# EPHX1 Epoxide hydrolase 1, Felis catus

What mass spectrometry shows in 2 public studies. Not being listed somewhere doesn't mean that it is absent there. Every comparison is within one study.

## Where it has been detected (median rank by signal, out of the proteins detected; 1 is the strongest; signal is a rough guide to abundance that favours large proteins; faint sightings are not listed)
adipose tissue: no. 120 of 350 (1 study)
connective tissue: no. 960 of 1800 (1 study)
renal cortex: no. 1400 of 2600 (1 study)
renal medulla: no. 1500 of 2400 (1 study)